# Mus musculus Arf1 (ADP-ribosylation factor 1)

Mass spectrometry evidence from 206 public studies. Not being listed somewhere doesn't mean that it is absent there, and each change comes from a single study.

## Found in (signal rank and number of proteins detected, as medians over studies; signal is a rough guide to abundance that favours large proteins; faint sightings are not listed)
* spinal cord stem cell cultures	no. 100 of 7700 (1 study)
* thymus	no. 130 of 7900 (2 studies, 110 to 150)
* microglia	no. 120 of 6700 (4 studies, 59 to 240)
* pancreatic islets	no. 140 of 8400 (3 studies, 55 to 3800)
* testis	no. 140 of 7200 (3 studies, 100 to 1700)
* hippocampal neurons	no. 150 of 8000 (1 study)
* colon	no. 150 of 7500 (5 studies, 64 to 620)
* cerebellum	no. 150 of 6000 (5 studies, 96 to 3400)
* γδT17 cells	no. 160 of 6100 (1 study)
* distal colon	no. 160 of 6000 (1 study)
* iKras PDAC cells	no. 160 of 5100 (1 study)
* spleen	no. 200 of 6800 (6 studies, 130 to 2300)
* proximal colon	no. 190 of 5900 (1 study)
* lacrimal gland	no. 100 of 1500 (1 study)
* B cells	no. 230 of 7000 (2 studies, 200 to 260)
* bone marrow-derived macrophages	no. 160 of 3500 (9 studies, middle half 120 to 320)
* thalamus	no. 260 of 8800 (1 study)
* somites	no. 250 of 7500 (1 study)
* anterior presomitic mesoderm	no. 250 of 7500 (1 study)
* IMG microglial cells	no. 260 of 7700 (2 studies, 240 to 280)
* neural progenitor cells	no. 190 of 4000 (2 studies, 170 to 210)
* neocortex	no. 220 of 5100 (1 study)
* brain	no. 200 of 3900 (15 studies, middle half 130 to 550)
* lens fiber cells	no. 150 of 2400 (1 study)
* Hepa 1-6 cells	no. 220 of 4500 (1 study)
* gastruloids	no. 240 of 5500 (1 study)
* MEF cells	no. 240 of 5100 (1 study)
* C2C12 cells	no. 290 of 7200 (1 study)
* posterior presomitic mesoderm	no. 300 of 7400 (1 study)
* CD8+ T cells	no. 300 of 7100 (5 studies, 180 to 2600)
* cone photoreceptors	no. 120 of 1100 (1 study)
* immortalized macrophages	no. 250 of 4900 (1 study)
* cytotoxic T cells	no. 300 of 6700 (4 studies, 220 to 420)
* dorsal root ganglion macrophages	no. 160 of 1900 (1 study)
* rod photoreceptors	no. 130 of 1100 (1 study)
* embryonic fibroblasts	no. 320 of 6400 (10 studies, middle half 190 to 550)
* liver endothelial cells	no. 250 of 4100 (1 study)
* prostate	no. 220 of 3100 (2 studies, 160 to 290)
* retina	no. 220 of 3100 (5 studies, 120 to 630)
* spinal cord	no. 300 of 5400 (2 studies, 250 to 340)
* jejunum	no. 300 of 5400 (3 studies, 190 to 6800)
* colon (Mus musculus with Citrobacter rodentium)	no. 280 of 4700 (1 study)
* Ba/F3 cells	no. 230 of 2900 (1 study)
* CD4+ T cells	no. 380 of 6700 (4 studies, 73 to 980)
* pancreatic cancer cells	no. 390 of 7100 (1 study)
* spinal cord macrophages	no. 460 of 8400 (1 study)
* T-cell blasts	no. 330 of 4100 (1 study)
* embryonic stem cells	no. 380 of 4900 (10 studies, middle half 340 to 690)
* embryonic heart ventricle	no. 120 of 500 (1 study)
* activated B cells	no. 510 of 7800 (2 studies, 490 to 520)
* T cells	no. 460 of 6100 (3 studies, 370 to 880)
* small intestine	no. 490 of 6900 (1 study)
* thoracic aorta	no. 400 of 4400 (2 studies, 350 to 450)
* retinal progenitor cells	no. 420 of 4700 (1 study)
* TtT/GF cells	no. 280 of 2000 (1 study)
* GT1-7 cells	no. 390 of 3700 (1 study)
* blood myeloid cells	no. 520 of 6000 (1 study)
* kidney glomerulus	no. 630 of 8800 (1 study)
* periodontal ligament	no. 150 of 500 (1 study)
* aortic arch	no. 290 of 1700 (1 study)
* ileum	no. 430 of 3600 (2 studies, 250 to 610)
* gastrocnemius muscle	no. 440 of 3500 (2 studies, 66 to 810)
* Th17 cells	no. 430 of 3100 (1 study)
* Renca cells	no. 240 of 920 (1 study)
* naive CD4+ T cells	no. 400 of 2300 (2 studies, 330 to 460)
* PMJ2-R cells	no. 160 of 370 (1 study)
* monocytic MDSCs	no. 370 of 1900 (1 study)
* kidney (Mus musculus with Mouse kidney parvovirus)	no. 400 of 2100 (1 study)
* B16 cells	no. 660 of 5600 (1 study)
* Th2 cells	no. 760 of 7100 (1 study)
* pancreas	no. 800 of 7000 (3 studies, 220 to 1800)
* small mesenteric artery	no. 340 of 1100 (1 study)
* ileum (Mus musculus with Schistosoma mansoni)	no. 340 of 1100 (1 study)
* bone marrow myeloid cells	no. 180 of 300 (1 study)
* MIN6 cells	no. 980 of 8300 (1 study)
* liver sinusoidal endothelial cells	no. 900 of 6500 (1 study)
* LLC cells	no. 840 of 5500 (1 study)
* muscle	no. 750 of 3500 (1 study)
* C2C12 myotubes	no. 930 of 5400 (2 studies, 800 to 1100)
* alveolar type 2 cells	no. 800 of 3700 (1 study)
* seminal vesicle	no. 320 of 560 (1 study)
* sperm	no. 870 of 4200 (1 study)
* KPK cells	no. 820 of 3700 (1 study)
* AML cells	no. 1100 of 5600 (1 study)
* skin fibroblasts	no. 1100 of 5400 (1 study)
* cortical GFP-negative cells	no. 920 of 3900 (2 studies, 180 to 1700)
* KP-1 cells	no. 970 of 3600 (1 study)
* pulmonary artery smooth muscle cells	no. 760 of 2200 (1 study)
* pluripotent stem cells	no. 1400 of 7000 (1 study)
* middle cerebral artery	no. 540 of 1100 (1 study)
* hepatocellular carcinoma tumor	no. 550 of 1100 (1 study)
* Pfa1 embryonic fibroblasts	no. 730 of 1900 (1 study)
* hematopoietic stem cells	no. 630 of 1400 (2 studies, 510 to 750)
* frontal cortex	no. 1200 of 4000 (2 studies, 47 to 2300)
* ML-1 cells	no. 1600 of 7100 (1 study)
* Hoxb8-derived macrophages	no. 1400 of 5100 (2 studies, 310 to 2500)
* BV-2 cells	no. 1700 of 6100 (2 studies, 360 to 3000)
* tendon	no. 1000 of 2300 (1 study)
* mIMCD-3 cells	no. 1600 of 5100 (2 studies, 960 to 2200)
* stomach	no. 2000 of 8000 (2 studies, 200 to 3800)
* fibroblasts	no. 2100 of 7900 (1 study)
* CGR8 cells	no. 1800 of 6000 (1 study)
* cortex	no. 1300 of 2900 (2 studies, 350 to 2200)
* CLU177 cells	no. 1700 of 4100 (1 study)
* soleus muscle	no. 2000 of 4700 (2 studies, 1400 to 2600)
* tenocytes	no. 2400 of 6200 (1 study)
* hippocampal graft (Homo sapiens with Mus musculus)	no. 2800 of 7600 (1 study)
* glomerulus	no. 2900 of 7400 (2 studies, 2700 to 3000)
* embryo head	no. 4700 of 7400 (1 study)

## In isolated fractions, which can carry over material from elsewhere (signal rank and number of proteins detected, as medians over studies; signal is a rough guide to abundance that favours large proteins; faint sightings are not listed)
* cerebral cortex, cytosol	no. 48 of 8200 (1 study)
* hippocampus, cytosol	no. 50 of 7800 (1 study)
* cerebral cortex, synaptosomes	no. 92 of 8100 (1 study)
* brain endothelial cells, extracellular vesicles	no. 97 of 4900 (1 study)
* T-cell blasts, T-cell immunological synaptosomes	no. 110 of 3300 (1 study)
* bone marrow, membranes	no. 170 of 8500 (1 study)
* hippocampus, synaptosomes	no. 200 of 6600 (2 studies, 97 to 290)
* bone marrow, cytoplasm	no. 220 of 7300 (1 study)
* embryonic stem cells, nucleus	no. 160 of 4200 (1 study)
* C2C12 cells, cytoplasm	no. 220 of 6900 (1 study)
* brain, synaptoneurosomes	no. 240 of 4300 (1 study)
* spinal cord, insoluble fraction	no. 260 of 3800 (1 study)
* K7M2 cells, extracellular vesicles	no. 130 of 700 (1 study)
* brain, mitochondria	no. 230 of 2400 (1 study)
* blood plasma, extracellular vesicles	no. 190 of 1500 (1 study)
* hippocampus, soluble fraction	no. 210 of 1500 (1 study)
* T-cell blasts, exosomes	no. 310 of 3100 (1 study)
* hepatic stellate cells, membranes	no. 370 of 3900 (1 study)
* Melan-A cells, extracellular vesicles	no. 170 of 830 (1 study)
* pancreas, extracellular matrix-enriched fraction	no. 240 of 1200 (1 study)
* B16-F10 cells, extracellular vesicles	no. 270 of 1300 (1 study)
* hepatic stellate cells, cytosol	no. 440 of 3100 (1 study)
* pancreatic cancer cells, culture medium	no. 660 of 2800 (1 study)
* iKras PDAC cells, OOPS organic phase	no. 680 of 2600 (1 study)
* liver, mitochondria	no. 700 of 2700 (1 study)
* primary myoblasts, cytoplasm	no. 890 of 3800 (1 study)
* C2C12 cells, nucleus	no. 1100 of 5800 (1 study)
* embryonic stem cells, chromatin	no. 1600 of 7900 (1 study)

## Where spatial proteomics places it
* cytosol (UniProt gives Golgi and synapse)	RAW264.7 cells
* cytoplasm (UniProt gives Golgi and synapse)	liver

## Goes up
* activated vs naive [primary B cells from mouse lymph nodes]: 1.6× (n=3)
* 6-AN/Cys@ZIF-8 (24 h) vs untreated [mouse Hepa1-6 hepatoma cells]: 1.6× (n=4)
* Apc/Smad4 intestinal cancer cachexia vs wild-type littermates, males [liver of C57BL/6N-background mice]: 1.4× (n=2)
* SEKI melanoma xenograft cachexia vs tumour-free controls, females [liver of BALB/c nude mice]: 1.4× (n=2)
* SEKI melanoma xenograft cachexia vs tumour-free controls, males [liver of BALB/c nude mice]: 1.3× (n=2)
* monocytic MDSC vs TAM [purified monocytic myeloid-derived suppressor cells differentiated ex vivo from bone marrow of C57BL/6 mice vs ex vivo differentiated bone marrow-derived myeloid cells of C57BL/6 mice cultured in B16F0-MCSF conditioned medium]: 2.1× (n=3)
* 14-week-old vs 4-week-old females [sciatic nerve of C57BL/6J mice]: 1.9× (n=3)

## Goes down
* T-cadherin siRNA vs control siRNA [C2C12 mouse myotubes]: 1.6× (n=4)
* CD3/CD28 stimulation for 48 h vs not stimulated, Foxk1 knockout [CD8+ T cells from wild-type mice]: 1.5× (n=4)
* LPS (6 h) vs untreated [immortalized mouse macrophages (wild type)]: 1.7× (n=3)
* LPS (6 h) vs untreated, in MARCKS knockout cells [immortalized mouse macrophages with CRISPR MARCKS knockout]: 1.5× (n=3)
* young plasma sEV injection vs PBS injection [kidney of 21-month-old male C57BL/6J mice]: 2.1× (n=4)

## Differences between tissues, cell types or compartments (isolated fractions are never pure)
* GFP-positive interneurons vs GFP-negative cells, both from sham mice [Mus musculus]: 2.1× lower (n=6)
* GFP-positive interneurons vs GFP-negative cells, both sham [Mus musculus]: quantified only in GFP- sham (n=6)
* TIS vs parental cell lysate [Mus musculus T-cell blasts]: 6.5× higher (n=3)
* exosomes vs parental cell lysate [Mus musculus T-cell blasts]: 2.3× higher (n=3)
* TIS vs parental cell lysate [Mus musculus T-cell blasts]: 3.1× higher (n=3)
* exosomes vs parental cell lysate [Mus musculus T-cell blasts]: 5.3× higher (n=3)

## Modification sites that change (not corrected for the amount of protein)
* S147 phosphorylation (P84078): Fgfr2 lacking exon 18 overexpression vs GFP [mouse NMuMG mammary epithelial cells stably expressing the indicated construct]: 1.9× higher (n=4)
* S147 phosphorylation (P84078): Fgfr2 lacking exon 18 vs full-length Fgfr2 [mouse NMuMG mammary epithelial cells stably expressing the indicated construct]: 1.5× higher (n=4)